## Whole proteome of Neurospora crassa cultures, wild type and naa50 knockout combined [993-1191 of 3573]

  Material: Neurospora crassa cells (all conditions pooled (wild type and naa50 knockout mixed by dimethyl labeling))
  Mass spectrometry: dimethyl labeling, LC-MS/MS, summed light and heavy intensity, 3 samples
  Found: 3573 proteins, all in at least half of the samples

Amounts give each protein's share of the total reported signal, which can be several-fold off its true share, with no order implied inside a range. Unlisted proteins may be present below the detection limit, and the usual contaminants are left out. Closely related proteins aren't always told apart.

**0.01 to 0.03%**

| Gene | Accession | Name |
| --- | --- | --- |
| acw-3 | Q7SAW7 | Anchored cell wall protein 3 |
| al-2 | P37295 | Bifunctional lycopene cyclase/phytoene synthase |
| alo-1 | Q7SGY1 | Putative D-arabinono-1,4-lactone oxidase |
| arg-2 | P22572 | Carbamoyl phosphate synthase arginine-specific small chain |
| B20D17.150 | Q1K4R6 | Inosine triphosphate pyrophosphatase |
| bdp-3 | V5IPQ4 | Bromodomain protein-3 |
| ccg-13 | Q1K678 | BYS1 domain-containing protein |
| des | P56525 | ATP synthase subunit delta, mitochondrial |
| dot | Q7SFD6 | Synaptojanin-1 |
| fal-1 | Q9P735 | ATP-dependent RNA helicase fal-1 |
| gnb-1 | F5HH30 | Guanine nucleotide-binding protein beta subunit |
| gtp-14 | Q9C2L8 | Ypt/Rab-type GTPase Rab7 |
| hat-2 | Q7S7N3 | Histone acetyltransferase type B subunit 2 |
| his-7 | Q7RXQ8 | 1-(5-phosphoribosyl)-5-[(5-phosphoribosylamino)methylideneamino] imidazole-4-carboxamide isomerase |
| mrp-9 | Q7S7R6 | Small ribosomal subunit protein uS9m |
| mrp49 | Q7RWZ7 | Large ribosomal subunit protein mL61 |
| mrpl1 | Q1K699 | Large ribosomal subunit protein uL1m |
| mrpl10 | Q7SB98 | Large ribosomal subunit protein uL15m |
| mrpl13 | Q7S711 | Large ribosomal subunit protein mL50 |
| NCU00080 | Q7RX70 | DUF1295 domain-containing protein |
| NCU00102 | Q7RYM6 | P-loop containing nucleoside triphosphate hydrolase protein |
| NCU00265 | Q7RZU8 | Uncharacterized protein |
| NCU00293 | Q7RZS1 | NADH pyrophosphatase |
| NCU00669 | Q7SHY4 | Dolichyl-diphosphooligosaccharide--protein glycosyltransferase subunit WBP1 |
| NCU01002 | Q1K8E3 | Coatomer subunit epsilon |
| NCU01024 | F5HFS6 | MICOS complex subunit MIC12 |
| NCU01100 | Q1K877 | SEP-domain-containing protein |
| NCU01177 | Q1K857 | NAD dependent epimerase/dehydratase |
| NCU01183 | Q1K853 | GTP-binding protein 1 |
| NCU01381 | Q1K702 | GGACT domain-containing protein |
| NCU01428 | V5ILW6 | 5-hydroxyisourate hydrolase |
| NCU01767 | F5HHC3 | Phophatase 2C family protein |
| NCU02395 | Q7S4P0 | Uroporphyrinogen-III synthase |
| NCU02450 | V5IKK2 | Threonine dehydratase |
| NCU02453 | V5IMH6 | RPEL repeat protein |
| NCU02602 | Q7SG18 | DUF1909-domain-containing protein |
| NCU02610 | V5IRH6 | Dynein light chain |
| NCU02808 | Q7SEK6 | Nsp1_C domain-containing protein |
| NCU02828 | Q7SCS0 | Condensin complex component cnd2 |
| NCU02936 | Q7SHG8 | Proline dehydrogenase |
| NCU03020 | Q7SGZ6 | IdgA domain-containing protein |
| NCU03062 | Q7SD01 | Formin binding protein |
| NCU03199 | Q7SGX0 | ATP synthase subunit H |
| NCU03258 | Q7RW03 | Oxysterol-binding protein |
| NCU03306 | Q7SEN8 | Tubulin-specific chaperone A |
| NCU03500 | F5HES1 | Aminotransferase |
| NCU03637 | Q7RVV7 | CAAX prenyl protease |
| NCU03662 | Q1K6P6 | MKT1 protein |
| NCU03719 | Q1K7Y4 | RBR-type E3 ubiquitin transferase |
| NCU03947 | Q7RV01 | E3 ubiquitin-protein ligase |
| NCU04036 | Q7RZH9 | Uncharacterized protein |
| NCU04086 | Q7RWM3 | Hydrolase |
| NCU04333 | Q7S728 | Ubiquitin C-terminal hydrolase |
| NCU04640 | V5IMJ8 | Eukaryotic translation initiation factor 2 beta subunit |
| NCU04784 | Q7S6Q1 | Peptidase S59 domain-containing protein |
| NCU04817 | Q7S6L8 | Electron transfer protein 1 |
| NCU04905 | Q7S3W2 | S-adenosyl-L-methionine-dependent methyltransferase |
| NCU05305 | Q7S8Z5 | DNA-directed RNA polymerase II polypeptide |
| NCU05375 | V5IPU5 | EDC4-like protein pdc1 beta-propeller domain-containing protein |
| NCU05693 | Q7SBP5 | Interferon-induced GTP-binding protein Mx2 |
| NCU05778 | Q7S5R5 | Iron-sulfur cluster assembly protein |
| NCU05881 | Q7S527 | DUF500 and UBA/TS-N domain-containing protein |
| NCU06311 | Q7SAC0 | GMP synthase |
| NCU06404 | Q7RVG3 | GTP-binding protein |
| NCU06416 | Q7RYZ9 | Thymine dioxygenase |
| NCU06684 | V5ILH6 | RNA binding protein |
| NCU06740 | Q1K8U3 | NADH-ubiquinone reductase complex 1 MLRQ subunit |
| NCU06790 | Q1K8Y4 | Peptidyl-tRNA hydrolase |
| NCU06922 | V5IM90 | Endosomal cargo receptor |
| NCU07069 | Q7S6F4 | Pre-mRNA splicing factor |
| NCU07167 | Q1K5W9 | Isoflavone reductase |
| NCU07273 | Q7S943 | Bet v1-like protein |
| NCU07453 | Q7SF02 | Peptidase C15, pyroglutamyl peptidase I-like protein |
| NCU07503 | Q7SG39 | Uncharacterized protein |
| NCU07539 | Q7S309 | Fe2OG dioxygenase domain-containing protein |
| NCU07947 | Q7S937 | Glycolipid transfer protein HET-C2 |
| NCU08094 | Q7SGJ0 | Dihydrofolate reductase |
| NCU08217 | Q7S3M6 | SRP receptor beta subunit |
| NCU08273 | Q7S8J4 | Plasma membrane channel protein |
| NCU08358 | Q7SGQ7 | Uncharacterized protein |
| NCU08390 | Q7SD61 | N-acetyltransferase domain-containing protein |
| NCU08507 | Q7SC94 | Zinc finger protein zpr1 |
| NCU08518 | Q7SBX5 | RRM domain-containing protein |
| NCU08794 | Q7RWX0 | Mitochondrial pyruvate carrier |
| NCU08954 | Q1K6L1 | YCII domain-containing protein |
| NCU08956 | Q1K6L0 | MSP domain-containing protein |
| NCU09014 | Q7S0R9 | Cleavage and polyadenylation specificity factor subunit 5 |
| NCU09118 | V5IPM9 | DNA topoisomerase I |
| NCU09182 | Q7S333 | Stress responsive A/B barrel domain-containing protein |
| NCU09202 | V5IRN0 | Protein kinase dsk1, variant 1 |
| NCU09553 | Q7S2A8 | 3-hydroxybutyryl CoA dehydrogenase |
| NCU09810 | Q7SDJ1 | Succinyl-CoA synthetase subunit alpha |
| NCU09894 | Q7S205 | CCAAT-box-binding transcription factor |
| NCU09896 | Q7S203 | Adenylyl-sulfate kinase |
| NCU10029 | Q7S0E9 | Peptide methionine sulfoxide reductase msrA |
| NCU11195 | A7UVX7 | D-isomer specific 2-hydroxyacid dehydrogenase |
| NCU11259 | A7UWA9 | SAP domain-containing protein |
| NCU11297 | Q7RYE5 | Very-long-chain 3-oxoacyl-CoA reductase |
| NCU11321 | A7UWT0 | Ribosomal L1 domain-containing protein 1 |
| NCU16757 | V5ILY8 | H/ACA ribonucleoprotein complex subunit |
| ndi-1 | Q7RXQ5 | Pyridine nucleotide-disulfide oxidoreductase |
| nuo13.4 | V5ILI8 | NADH dehydrogenase [ubiquinone] 1 alpha subcomplex subunit |
| nuo14 | Q7S1I2 | NADH:ubiquinone oxidoreductase 14kD subunit |
| nuo20.9 | Q02854 | NADH-ubiquinone oxidoreductase 20.9 kDa subunit |
| pcb-3 | Q7SEN9 | Proteasome subunit beta |
| PSD2 | Q1K8E2 | Phosphatidylserine decarboxylase proenzyme 2 |
| rsm7 | Q7S6M9 | Small ribosomal subunit protein uS7m |
| stk-10 | V5IRL0 | Non-specific serine/threonine protein kinase |
| vib-1 | Q9C2N1 | Transcription factor vib-1 |
| vma-13 | Q7SGA4 | V-type proton ATPase subunit H |

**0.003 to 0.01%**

| Symbol | Protein id | Name |
| --- | --- | --- |
| 20H10.080 | P19968 | NADH-ubiquinone oxidoreductase 21.3 kDa subunit |
| bli-4 | Q92247 | Putative oxidoreductase bli-4, mitochondrial |
| cyn1 | Q871Z4 | Cyanate hydratase |
| do | Q7S0A7 | 1,3-beta-glucan synthase component GLS1 |
| dpm | Q7S920 | Dolichol-phosphate mannosyltransferase subunit 1 |
| grg-1 | P22151 | Glucose-repressible gene protein |
| iap-1 | Q1K519 | Intermembrane space AAA protease IAP-1 |
| ilv-5 | Q7S4N8 | Pyruvate decarboxylase |
| LSM4 | Q7S9L9 | U6 snRNA-associated Sm-like protein LSm4 |
| mek-2 | V5INR7 | Mitogen activated protein kinase kinase 2, variant |
| mob-2a | V5IQ02 | MOB-2A |
| mrpl19 | Q7RX40 | Large ribosomal subunit protein uL11m |
| mrpl28 | V5IQE0 | Large ribosomal subunit protein mL40 |
| mrps18 | Q7SGU0 | Small ribosomal subunit protein uS11m |
| mrps28 | Q1K5G1 | Small ribosomal subunit protein uS15m |
| NAM9 | Q7SA90 | Small ribosomal subunit protein uS4m |
| NCU00170 | Q7RXN8 | DNAJ domain-containing protein |
| NCU00326 | U9WGW9 | Calcium homeostasis protein Regucalcin |
| NCU00389 | Q7RYS1 | Developmentally regulated GTP-binding protein 1 |
| NCU00395 | Q7RYR5 | mRNA processing protein |
| NCU00451 | Q7RXZ3 | S-adenosyl-L-methionine-dependent methyltransferase |
| NCU00466 | Q7RXX9 | Glutamyl-tRNA synthetase |
| NCU01145 | V5IM86 | Uncharacterized protein |
| NCU01190 | Q1K847 | DUF410 domain-containing protein |
| NCU01218 | F5HHM6 | Chalcone_isomerase domain-containing protein |
| NCU01283 | V5IMD1 | Uncharacterized protein |
| NCU01501 | F5HBQ5 | Mitochondrial peptidyl-tRNA hydrolase Pth2 |
| NCU01675 | Q1K5H7 | Ribosomal RNA-processing protein 12 |
| NCU01702 | Q7RVQ2 | Nuclear pore protein |
| NCU01786 | Q1K4Q8 | Ribose-phosphate pyrophosphokinase II |
| NCU02103 | Q7SDN0 | DNA-directed RNA polymerase subunit |
| NCU02147 | Q7SER9 | Ankyrin repeat and zinc finger domain-containing protein 1 |
| NCU02225 | Q7S4G8 | TMEM1 family protein |
| NCU02508 | Q7SHV3 | Sm domain-containing protein |
| NCU02588 | V5IQG2 | Nuclear movement protein nudC |
| NCU03315 | Q7SEM9 | RNA polymerase-associated protein LEO1 |
| NCU03368 | Q1K4Z9 | HMA domain-containing protein |
| NCU03438 | Q1K5B4 | Actin-related protein 2/3 complex subunit 5 |
| NCU03625 | Q1K7Q8 | Small nuclear ribonucleoprotein Sm D3 |
| NCU03713 | Q1K7Y7 | Guanosine-diphosphatase |
| NCU03800 | Q1K7H0 | Endosomal cargo receptor |
| NCU04137 | F5HEM8 | Vacuolar protein sorting-associated protein Vps5 |
| NCU04757 | Q7S696 | Altered inheritance of mitochondria protein 21 |
| NCU04796 | Q7S6N9 | 3-ketoacyl-CoA thiolase |
| NCU05551 | Q7S712 | Cytochrome oxidase c assembly-domain-containing protein |
| NCU05606 | Q7S6V9 | Glucosidase 2 subunit beta |
| NCU06101 | Q7S5I6 | PP28 domain-containing protein |
| NCU06201 | U9W4M3 | Cell wall biogenesis protein Ecm15 |
| NCU06242 | Q7SBR5 | Lectin family integral membrane protein |
| NCU06348 | Q7S9V8 | Inositol-1-monophosphatase |
| NCU06353 | Q7S9V3 | 5-formyltetrahydrofolate cyclo-ligase |
| NCU06541 | Q7S9I5 | Alpha-1,2 mannosyltransferase KTR1 |
| NCU06554 | Q1K8F2 | Phosphoserine phosphatase |
| NCU06578 | Q7S8N6 | KapG protein |
| NCU06644 | Q1K6W4 | RanBD1 domain-containing protein |
| NCU06875 | Q7S3H8 | Mog1p/PsbP-like protein |
| NCU06881 | Q7S3H2 | Succinyl-CoA:3-ketoacid-coenzyme A transferase |
| NCU07434 | Q7SF19 | Short-chain dehydrogenase/reductase SDR |
| NCU07468 | Q7SD38 | NAD dependent epimerase/dehydratase |
| NCU07832 | Q7SBD3 | Pre-mRNA processing splicing factor 8 |
| NCU07866 | Q7SBU3 | Pre-mRNA-splicing factor |
| NCU07941 | Q7S9X7 | Aspartate aminotransferase |
| NCU08418 | V5IQA7 | Tripeptidyl-peptidase |
| NCU08931 | V5ILQ3 | Merozoite capping protein-1, variant |
| NCU08957 | Q7S799 | DUF3824 domain-containing protein |
| NCU09057 | Q7S1U2 | LEA domain-containing protein |
| NCU09097 | Q7SFQ3 | Helicase-like protein |
| NCU09143 | Q7S2K6 | ATP synthase F(0) complex subunit e, mitochondrial |
| NCU09194 | Q1K6E5 | Nuclease S1 |
| NCU09266 | Q7SF44 | Methylmalonate-semialdehyde dehydrogenase |
| NCU09347 | Q7S2P1 | Fructose-2,6-bisphosphatase |
| NCU09380 | Q7SCW4 | Pumilio domain-containing protein |
| NCU09546 | Q7S2B5 | Translation initiation factor eIF4E3 |
| NCU09711 | Q7S2R5 | Vacuolar import and degradation protein 27 |
| NCU09732 | Q7SEJ3 | Acetyl-CoA acetyltransferase |
| NCU09803 | Q7SDJ8 | Thioredoxin |
| NCU09813 | V5IRJ6 | SMT3 |
| NCU11258 | A7UWA6 | LYR family protein |
| NCU11427 | A7UXH9 | CUE domain-containing protein |
| nic-4 | Q1K523 | Kynurenine-oxoglutarate transaminase 1 |
| nuo-21 | P25711 | NADH-ubiquinone oxidoreductase 21 kDa subunit, mitochondrial |
| nuo10.6 | Q7S2W8 | NADH:ubiquinone oxidoreductase 10.6kD subunit |
| nuo17.8 | P42116 | NADH-ubiquinone oxidoreductase 17.8 kDa subunit, mitochondrial |
| oxa-1 | Q7RVX1 | Mitochondrial export translocase Oxa1 |
| pex5 | Q7SH09 | Peroxisomal targeting signal receptor |
| rsm23 | Q7SD06 | Small ribosomal subunit protein mS29 |
| tob55 | V5IN33 | Mitochondrial outer membrane beta-barrel protein Tob55, variant 1 |
| tom20 | P35848 | Mitochondrial import receptor subunit tom20 |
| trf-3 | Q7S3C4 | Transcription elongation factor spt5 |